# Rpl30 (Large ribosomal subunit protein eL30), Mus musculus (entries 1 to 268 of 537)

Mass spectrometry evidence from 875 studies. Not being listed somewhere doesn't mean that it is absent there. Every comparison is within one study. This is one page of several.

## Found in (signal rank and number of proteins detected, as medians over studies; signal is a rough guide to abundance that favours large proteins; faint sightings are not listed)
  pancreatic cancer organoids [#22 of 5100 (1 study)]
  IMG microglial cells [#98 of 7700 (2 studies, 86 to 110)]
  peritoneal macrophages [#97 of 6800 (1 study)]
  preCFU-E bone marrow progenitors [#95 of 4400 (1 study)]
  small cell lung cancer cells [#110 of 5700 (1 study)]
  intestinal epithelial cells [#130 of 7300 (1 study)]
  cancer-associated fibroblasts [#120 of 5500 (1 study)]
  J774A.1 cells [#91 of 3200 (2 studies, 66 to 120)]
  BMA3.1A7 cells [#130 of 5500 (1 study)]
  lung adenocarcinoma cells [#130 of 5500 (1 study)]
  γδT17 cells [#140 of 6100 (1 study)]
  cardiac outflow tract [#140 of 6200 (1 study)]
  3T3-L1 adipocytes [#97 of 3000 (1 study)]
  pluripotent stem cells [#160 of 7000 (1 study)]
  MEF cells [#140 of 5100 (1 study)]
  calvarial osteoblasts [#140 of 4800 (1 study)]
  reticulocytes [#88 of 2000 (1 study)]
  C2C12 cells [#140 of 4900 (3 studies, 49 to 320)]
  primary myoblasts [#140 of 5000 (2 studies, 70 to 210)]
  leukemia stem cells [#150 of 6100 (2 studies, 98 to 210)]
  E0771 cells [#170 of 6000 (1 study)]
  blood progenitor cells [#200 of 8300 (1 study)]
  preMegE bone marrow progenitors [#140 of 4200 (1 study)]
  thymus [#200 of 7800 (3 studies, 190 to 1000)]
  tenocytes [#180 of 6200 (1 study)]
  hematopoietic progenitor cells [#190 of 6600 (1 study)]
  BV-2 cells [#180 of 6000 (5 studies, 67 to 430)]
  Hepa 1-6 cells [#180 of 6100 (2 studies, 140 to 220)]
  cytotoxic T cells [#190 of 6600 (5 studies, 160 to 220)]
  head [#180 of 5800 (1 study)]
  immortalized bone marrow-derived macrophages [#160 of 4400 (5 studies, 110 to 620)]
  cultured microglia [#200 of 7000 (1 study)]
  mammary tumor cells [#130 of 2800 (2 studies, 130 to 140)]
  CGR8 cells [#200 of 6000 (1 study)]
  stomach [#230 of 7700 (3 studies, 170 to 780)]
  Hoxb8-derived macrophages [#190 of 5100 (2 studies, 140 to 250)]
  Paneth cells [#180 of 4600 (1 study)]
  embryonic stem cells [#190 of 4900 (26 studies, middle half 120 to 300)]
  mIMCD-3 cells [#200 of 5100 (2 studies, 190 to 210)]
  C2C12 myotubes [#170 of 3700 (4 studies, 110 to 1100)]
  CT26 cells [#130 of 2100 (1 study)]
  paw skin [#240 of 6900 (2 studies, 210 to 260)]
  Paneth cells (Mus musculus with Salmonella enterica) [#200 of 4600 (1 study)]
  RAW264.7 cells [#180 of 3800 (6 studies, 96 to 1100)]
  embryonic fibroblasts [#210 of 4800 (26 studies, middle half 120 to 470)]
  CD4+ T cells [#240 of 6100 (9 studies, middle half 140 to 460)]
  MutuDC cells [#250 of 6400 (1 study)]
  activated B cells [#280 of 7800 (2 studies, 190 to 370)]
  dorsal root ganglion [#280 of 7900 (3 studies, 280 to 770)]
  pancreatic epithelial cells [#240 of 5400 (1 study)]
  retinal progenitor cells [#220 of 4700 (1 study)]
  spinal cord macrophages [#310 of 8400 (1 study)]
  splenic red pulp macrophages [#270 of 6400 (1 study)]
  CD8+ T cells [#270 of 6500 (15 studies, middle half 140 to 380)]
  posterior presomitic mesoderm [#290 of 7400 (1 study)]
  kidney medullary cells [#220 of 4200 (1 study)]
  anterior presomitic mesoderm [#300 of 7500 (1 study)]
  pancreas [#180 of 2700 (5 studies, 57 to 500)]
  fetal liver HSPCs [#220 of 3800 (1 study)]
  neural progenitor cells [#180 of 2400 (3 studies, 55 to 270)]
  somites [#330 of 7500 (1 study)]
  marginal zone B cells [#270 of 4900 (1 study)]
  bone marrow-derived dendritic cells [#210 of 2900 (2 studies, 180 to 230)]
  splenic marginal zone B cells [#270 of 4900 (1 study)]
  AML12 cells [#250 of 4100 (3 studies, 230 to 320)]
  intestinal organoids [#270 of 4600 (3 studies, 200 to 860)]
  spermatogonia [#300 of 5900 (2 studies, 260 to 350)]
  LSK hematopoietic stem and progenitor cells [#160 of 1500 (1 study)]
  intestinal crypts [#250 of 3800 (2 studies, 240 to 260)]
  Pfa1 embryonic fibroblasts [#180 of 1900 (1 study)]
  ML-1 cells [#350 of 7000 (1 study)]
  gastruloids [#300 of 5000 (1 study)]
  J774A.1 cells (Mus musculus with Mycobacterium smegmatis) [#89 of 430 (1 study)]
  GT1-7 cells [#260 of 3700 (1 study)]
  lymph node T cells [#360 of 7000 (1 study)]
  Hoxb8 progenitor cells [#300 of 4800 (1 study)]
  spleen B cells [#350 of 5900 (2 studies, 230 to 460)]
  prostate [#250 of 3100 (2 studies, 240 to 260)]
  bone marrow-derived dendritic cells (Mus musculus with Murine coronavirus) [#240 of 2600 (1 study)]
  natural killer cells [#320 of 4600 (2 studies, 82 to 550)]
  bone marrow-derived macrophages [#280 of 3600 (13 studies, middle half 230 to 460)]
  pancreatic cancer cells [#390 of 7100 (1 study)]
  CLU177 cells [#300 of 4100 (1 study)]
  pancreatic islets [#350 of 5500 (7 studies, 110 to 1500)]
  small intestine epithelium [#310 of 4200 (2 studies, 280 to 340)]
  TtT/GF cells [#210 of 2000 (1 study)]
  cecal submucosal edema [#220 of 2100 (1 study)]
  thoracic aorta [#430 of 7900 (1 study)]
  bone marrow-derived macrophages (Mus musculus with Mycobacterium avium) [#220 of 2100 (1 study)]
  muscle-tendon junction [#290 of 3400 (1 study)]
  glomeruli [#480 of 9700 (1 study)]
  MPC3 cells [#250 of 2500 (1 study)]
  primary neurons [#350 of 5000 (2 studies, 290 to 410)]
  lens [#280 of 3100 (2 studies, 150 to 400)]
  iKras PDAC cells [#360 of 5100 (1 study)]
  Neuro-2a cells [#360 of 5200 (4 studies, 190 to 550)]
  mast cells [#410 of 6600 (1 study)]
  Th2 cells [#440 of 7200 (2 studies, 100 to 770)]
  forebrain excitatory neurons [#350 of 4700 (1 study)]
  neural stem cells [#310 of 3600 (4 studies, 220 to 600)]
  brainstem [#370 of 5000 (2 studies, 160 to 580)]
  calvaria [#360 of 4600 (1 study)]
  NIH-3T3 cells [#350 of 4100 (10 studies, middle half 240 to 510)]
  bone marrow inflammatory monocytes [#450 of 6700 (1 study)]
  neuroblastoma tumor [#510 of 8200 (2 studies, 330 to 680)]
  osteoclasts [#330 of 3400 (1 study)]
  blastocyst [#360 of 4200 (5 studies, 89 to 1000)]
  bone marrow monocytes [#360 of 4100 (1 study)]
  Y1 cells [#330 of 3400 (1 study)]
  T-cell blasts [#370 of 4100 (1 study)]
  embryo head [#500 of 7400 (1 study)]
  muscle stem cells [#440 of 5900 (2 studies, 93 to 790)]
  spinal cord neural stem cells [#430 of 5400 (1 study)]
  pancreatic beta cells [#300 of 2700 (2 studies, 140 to 470)]
  muscle satellite cells [#300 of 2700 (1 study)]
  round spermatids [#460 of 6100 (2 studies, 260 to 660)]
  naive CD8+ T cells [#410 of 4700 (2 studies, 200 to 610)]
  splenic CD4+ T cells [#250 of 1700 (1 study)]
  activated splenocytes [#430 of 5000 (1 study)]
  tail tendon [#290 of 2300 (1 study)]
  microglia [#460 of 5600 (10 studies, middle half 360 to 930)]
  bone marrow [#320 of 2600 (5 studies, 220 to 680)]
  Ba/F3 cells [#440 of 4900 (3 studies, 190 to 930)]
  fibroblasts [#520 of 6400 (2 studies, 360 to 670)]
  immortalized macrophages [#380 of 3400 (2 studies, 220 to 540)]
  forearm bone [#530 of 6400 (1 study)]
  lineage-negative bone marrow cells [#430 of 4000 (1 study)]
  spermatocytes [#570 of 7000 (1 study)]
  blood myeloid cells [#530 of 6000 (1 study)]
  NCU10K cells [#410 of 3600 (1 study)]
  spleen [#540 of 6100 (13 studies, middle half 240 to 620)]
  Hoxb8-FL cells [#350 of 2600 (1 study)]
  peritoneal exudate cells [#480 of 4700 (1 study)]
  hepatoma cells [#640 of 8600 (1 study)]
  jejunum [#520 of 5400 (3 studies, 240 to 1000)]
  RIL-175 cells [#310 of 1900 (1 study)]
  C2C12 myoblasts [#290 of 1700 (1 study)]
  RAW264.7 cells (Mus musculus with Streptococcus suis) [#380 of 2800 (1 study)]
  cecum [#460 of 4200 (1 study)]
  tendon [#340 of 2300 (3 studies, 130 to 920)]
  kidney glomerulus [#670 of 8800 (1 study)]
  germinal vesicle oocytes [#440 of 3800 (2 studies, 310 to 570)]
  pelvis [#560 of 6100 (1 study)]
  liver-recruited macrophages [#500 of 4600 (1 study)]
  glomerulus [#480 of 4200 (5 studies, 90 to 550)]
  alveolar macrophages [#470 of 4000 (1 study)]
  colon (Mus musculus with Citrobacter rodentium) [#510 of 4700 (1 study)]
  ileum [#450 of 3600 (2 studies, 280 to 610)]
  testis [#510 of 4800 (10 studies, middle half 440 to 940)]
  saliva [#390 of 2700 (1 study)]
  AML cells [#560 of 5600 (1 study)]
  monocytic MDSCs [#330 of 1900 (1 study)]
  aortic root [#380 of 2400 (1 study)]
  left atrium [#560 of 5300 (2 studies, 370 to 740)]
  brain endothelial cells [#500 of 4300 (5 studies, 180 to 800)]
  colon [#450 of 3300 (12 studies, middle half 370 to 550)]
  extensor digitorum longus muscle [#450 of 3400 (2 studies, 410 to 500)]
  hepatocytes [#560 of 5300 (4 studies, 530 to 1600)]
  bEnd.3 cells [#570 of 5300 (2 studies, 120 to 1000)]
  EpH4 cells [#330 of 1800 (1 study)]
  neocortex [#570 of 5100 (1 study)]
  astrocytes [#660 of 6800 (2 studies, 170 to 1200)]
  mini-oocytes [#630 of 6000 (1 study)]
  intestine [#630 of 6000 (4 studies, 250 to 1500)]
  femur [#490 of 3700 (2 studies, 340 to 650)]
  circle of Willis [#510 of 4000 (1 study)]
  bone marrow pro/pre-B cells [#530 of 4200 (1 study)]
  cornea [#260 of 1000 (2 studies, 140 to 380)]
  PMJ2-R cells [#160 of 370 (1 study)]
  right atrium [#620 of 5500 (2 studies, 350 to 880)]
  T cells [#600 of 5100 (4 studies, 110 to 1000)]
  morula [#420 of 2400 (4 studies, 160 to 570)]
  activated T cells [#410 of 2300 (1 study)]
  bone marrow stromal cells [#240 of 800 (1 study)]
  submandibular gland [#540 of 3900 (1 study)]
  large intestine [#740 of 7300 (1 study)]
  embryonic cerebral cortex [#680 of 6200 (2 studies, 470 to 900)]
  gastric epithelial cells [#580 of 4400 (1 study)]
  bone marrow neutrophils [#560 of 4000 (3 studies, 250 to 1600)]
  mesangial cells [#520 of 3500 (1 study)]
  Purkinje cells [#460 of 2600 (1 study)]
  small intestine [#690 of 6000 (2 studies, 190 to 1200)]
  LLC cells [#660 of 5500 (1 study)]
  ovary [#750 of 6900 (2 studies, 540 to 960)]
  metaphase II oocytes [#370 of 1600 (1 study)]
  peritoneal mast cells [#640 of 4700 (1 study)]
  reprogrammed hepatocytes [#580 of 3800 (1 study)]
  sublingual gland [#580 of 3900 (1 study)]
  pre-B cells [#520 of 3000 (2 studies, 250 to 790)]
  MIN6 cells [#710 of 5600 (2 studies, 430 to 1000)]
  glomerular endothelial cells [#600 of 4000 (1 study)]
  left ventricle [#670 of 4800 (5 studies, 570 to 1100)]
  cortical neurons [#680 of 4900 (9 studies, middle half 400 to 950)]
  liver [#650 of 4500 (95 studies, middle half 410 to 810)]
  frontal cortex [#640 of 4200 (3 studies, 610 to 1900)]
  soleus muscle [#660 of 4500 (6 studies, 440 to 1500)]
  B16 cells [#740 of 5600 (1 study)]
  right ventricle [#700 of 4900 (3 studies, 490 to 1100)]
  kidney [#700 of 4800 (28 studies, middle half 590 to 1100)]
  Th17 cells [#690 of 4600 (2 studies, 460 to 920)]
  hematopoietic stem cells [#400 of 1500 (3 studies, 350 to 1400)]
  colon epithelium (Mus musculus with Citrobacter rodentium) [#820 of 6300 (1 study)]
  cardiomyocytes [#650 of 3900 (2 studies, 590 to 700)]
  suprachiasmatic nucleus [#400 of 1500 (1 study)]
  blood basophils [#630 of 3700 (1 study)]
  subcutaneous white adipose tissue [#820 of 6100 (3 studies, 430 to 1300)]
  gonadal white adipocytes [#920 of 7600 (1 study)]
  hippocampal neurons [#900 of 7300 (2 studies, 720 to 1100)]
  cerebellum [#640 of 3600 (11 studies, middle half 520 to 780)]
  B cells [#840 of 6000 (3 studies, 540 to 840)]
  periodontal ligament [#240 of 500 (1 study)]
  nucleus pulposus [#700 of 4300 (1 study)]
  inhibitory forebrain neurons [#660 of 3800 (1 study)]
  cortical thymic epithelial cells [#590 of 2900 (1 study)]
  B16-F10 cells [#940 of 7400 (1 study)]
  lens fiber cells [#530 of 2300 (1 study)]
  distal colon [#850 of 6000 (1 study)]
  oocytes [#510 of 2000 (7 studies, 98 to 1300)]
  Pfa1 cells [#710 of 4100 (1 study)]
  skin fibroblasts [#820 of 5400 (1 study)]
  skeletal muscle fibers [#460 of 1700 (2 studies, 440 to 490)]
  skin [#590 of 2600 (4 studies, 100 to 890)]
  lymph node fibroblastic reticular cells [#600 of 2800 (1 study)]
  spleen T cells [#660 of 3300 (1 study)]
  embryo [#840 of 5400 (2 studies, 220 to 1500)]
  spinal cord stem cell cultures [#810 of 4900 (1 study)]
  colon crypt stem cells [#470 of 1600 (1 study)]
  flexor digitorum brevis muscle [#480 of 1700 (1 study)]
  embryonic heart ventricle [#260 of 500 (1 study)]
  back skin [#730 of 3600 (1 study)]
  cortical cultures (Mus musculus with Human alphaherpesvirus 1) [#780 of 4100 (1 study)]
  lung [#880 of 5000 (21 studies, middle half 550 to 1100)]
  hepatocellular carcinoma tumor [#420 of 1100 (1 study)]
  Hoxb8-derived neutrophils [#800 of 3900 (1 study)]
  pericytes [#900 of 5000 (1 study)]
  lung neutrophils [#810 of 4000 (2 studies, 730 to 880)]
  small mesenteric artery [#430 of 1100 (1 study)]
  oocytes and preimplantation embryos [#670 of 2600 (1 study)]
  colonic mucus [#510 of 1500 (1 study)]
  LM3 cells [#1000 of 5800 (1 study)]
  quadriceps muscle [#750 of 3100 (3 studies, 670 to 1700)]
  colon absorptive progenitor cells [#540 of 1600 (1 study)]
  cochlea [#490 of 1300 (1 study)]
  naive CD4+ T cells [#850 of 3800 (3 studies, 290 to 880)]
  retina [#910 of 4400 (13 studies, middle half 820 to 1100)]
  proximal colon [#1100 of 5900 (1 study)]
  lung fibroblasts [#1200 of 7100 (1 study)]
  cerebral cortex [#950 of 4800 (12 studies, middle half 890 to 1300)]
  epididymal white adipose tissue [#960 of 4800 (5 studies, 500 to 1900)]
  visceral adipose tissue [#1100 of 6300 (2 studies, 750 to 1400)]
  preosteoclasts [#1000 of 5600 (1 study)]
  sciatic nerve [#1000 of 5500 (6 studies, 700 to 2000)]
  lung tumor [#980 of 5000 (2 studies, 940 to 1000)]
  colon epithelial cells [#950 of 4700 (5 studies, 280 to 1100)]
  alveolar type 2 cells [#850 of 3700 (1 study)]
  pulmonary artery smooth muscle cells [#660 of 2200 (1 study)]
  ileum (Mus musculus with Schistosoma mansoni) [#460 of 1100 (1 study)]
  heart [#860 of 3700 (32 studies, middle half 600 to 1100)]
  cornea (Mus musculus with Homo sapiens) [#410 of 830 (1 study)]
  dentate gyrus [#870 of 3800 (2 studies, 860 to 880)]
  olfactory bulb [#860 of 3600 (3 studies, 670 to 2200)]
  activated CD4+ T cells [#970 of 4600 (2 studies, 880 to 1100)]
  primary hepatocytes [#1000 of 4900 (2 studies, 860 to 1200)]
  subcutaneous adipose tissue [#1100 of 6200 (2 studies, 820 to 1500)]
  8-cell embryo [#640 of 1900 (4 studies, 330 to 780)]
  cortical neurons (Mus musculus with West Nile virus) [#1000 of 4800 (1 study)]
  cortical GFP-negative cells [#950 of 3900 (2 studies, 410 to 1500)]
  motor cortex [#680 of 2100 (1 study)]